Non-lysosomal glucosylceramidase (Gba2), Rattus norvegicus

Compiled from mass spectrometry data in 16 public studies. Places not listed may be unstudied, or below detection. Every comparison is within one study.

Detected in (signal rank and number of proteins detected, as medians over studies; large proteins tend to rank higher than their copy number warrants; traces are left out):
prostate | rank 1400 of 3900 (1 study)
heart | rank 2500 of 5700 (2 studies, 1200 to 3700)
frontal cortex | rank 3000 of 6700 (1 study)
spinal cord | rank 3000 of 6200 (3 studies, 1100 to 3100)
INS-1E cells | rank 3900 of 10000 (1 study)
medial amygdala | rank 3000 of 4500 (1 study)
hippocampus | rank 4300 of 8500 (2 studies, 4100 to 4400)
cerebellum molecular layer | rank 3500 of 5100 (1 study)
neurointermediate lobe of pituitary | rank 4600 of 7300 (2 studies, 4100 to 5100)
primitive heart tube | rank 4900 of 7100 (1 study)

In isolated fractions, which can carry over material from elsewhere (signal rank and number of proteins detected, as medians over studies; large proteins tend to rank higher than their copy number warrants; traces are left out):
INS-1E cells, membranes | rank 2100 of 9300 (1 study)

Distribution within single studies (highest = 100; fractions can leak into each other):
fractions of INS-1E cells: membranes 100, whole 43, nucleus 16, cytoplasm 7

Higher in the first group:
primary cells from DMBA-induced mammary tumours of female Wistar rats, expanded in culture | 3D spheroid culture vs 2D monolayer culture | 2.5× (n=5)

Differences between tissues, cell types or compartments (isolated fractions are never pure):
Rattus norvegicus INS-1E cells | cytoplasm vs total lysate | 7.6× lower (n=3)
Rattus norvegicus INS-1E cells | membrane fraction vs total lysate | 1.9× higher (n=3)
Rattus norvegicus INS-1E cells | nucleus vs total lysate | 2.8× lower (n=3)